# Pseudomonas aeruginosa piuC PKHD-type hydroxylase PiuC [Q9HVQ7]

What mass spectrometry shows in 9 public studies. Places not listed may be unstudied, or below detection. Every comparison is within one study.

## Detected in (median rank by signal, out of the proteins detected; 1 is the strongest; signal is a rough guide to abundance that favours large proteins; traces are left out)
* cultured cells [no. 1500 of 3100 (8 studies, middle half 1200 to 1600)]
* intracellular in epithelial cells (Pseudomonas aeruginosa with Homo sapiens) [no. 2200 of 4200 (1 study)]
* cultured cells (Pseudomonas aeruginosa with Pseudomonas phage phiKZ) [no. 2100 of 3300 (1 study)]

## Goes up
* Pseudomonas aeruginosa clinical isolate LESB58 grown in cation-adjusted Mueller-Hinton broth | hydrogen peroxide (2 h) vs untreated 2 h control | 2.2-fold (n=4)
* Pseudomonas aeruginosa clinical isolate LESB58 grown in cation-adjusted Mueller-Hinton broth | piperacillin (4 h) vs untreated 4 h control | 1.7-fold (n=4)
* Pseudomonas aeruginosa cultured in LB medium to early stationary phase | oxaborole-resistant mutant 11 vs wild type | 1.7-fold (n=4)

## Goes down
* Pseudomonas aeruginosa PAO1 cells | 10 µM D3 vs DMSO | 2.1-fold (n=4)